Title: Metabolites in untreated mouse bone marrow-derived macrophages (LC-MS, positive mode, 18 h)

Bone marrow-derived macrophages from mice were differentiated with M-CSF and left without bacteria or LPS for 18 hours. They served as controls in a study of how macrophages use the carbon and amino acids of phagocytosed bacteria. Cell-pellet extracts were profiled by reversed-phase LC-MS in positive ion mode.

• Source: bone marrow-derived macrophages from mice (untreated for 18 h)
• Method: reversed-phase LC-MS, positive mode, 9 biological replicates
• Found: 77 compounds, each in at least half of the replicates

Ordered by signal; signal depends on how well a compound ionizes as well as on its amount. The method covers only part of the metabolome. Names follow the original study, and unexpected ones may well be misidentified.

• Leucine or Isoleucine
• Creatine
• Hypoxanthine
• Valine
• Choline
• Methionine
• Arginine
• Lysine
• Proline
• Phenylalanine
• Tyrosine
• Glutamic acid
• Spermidine
• Nicotinamide
• Tryptophan
• Glutamine
• 5-Oxoproline
• CAR 2:0
• Threonine
• Histidine
• Glycine
• N-Acetylornithine
• Cysteine
• Citrulline
• Asparagine
• Hypotaurine
• Acetylcholine
• gamma-Glutamylputrescine
• Adenosine
• Guanine
• Methionine sulfoxide
• Creatinine
• Xanthine	found in 6 of 9
• gamma-Glutamyl-gamma-aminobutyric acid
• Putrescine
• Cytosine
• Ornithine
• trans-4-Hydroxyproline
• Dimethylglycine
• Indole-3-acetic acid
• Aspartic acid
• gamma-Glutamylalanine
• Cytidine
• CMP
• Spermine
• gamma-Glutamylcysteine
• N-Acetylcitrulline
• Carnosine
• CAR 3:0
• Cysteinylglycine
• Pyridoxal
• Uracil
• CAR 4:0;OH
• Guanidoacetic acid
• Allantoic acid
• gamma-Glutamylglutamine
• N-Formylkynurenine
• Indolepyruvic acid
• Dopamine
• 5-Hydroxyisouric acid
• 3-Methyldioxyindole
• 4-Acetamidobutanoic acid
• Thymidine
• Anthranilic acid
• Indole
• 2-Aminomuconic acid	found in 8 of 9
• Indoxyl
• Guanosine	found in 7 of 9
• Hydroxyisovalerylcarnitine
• Pantetheine	found in 8 of 9
• dAMP	found in 6 of 9
• Homocysteine
• 6-Hydroxykynurenic acid	found in 7 of 9
• S-Adenosylmethionine	found in 8 of 9
• Glutathione disulfide	found in 5 of 9
• S-Adenosylhomocysteine	found in 6 of 9
• 5,10-Methenyltetrahydrofolic acid	found in 6 of 9

Free amino acids dominate, led by leucine/isoleucine and valine, together with creatine, hypoxanthine and choline. Polyamines (spermidine, putrescine, spermine) and short-chain acylcarnitines are also detected.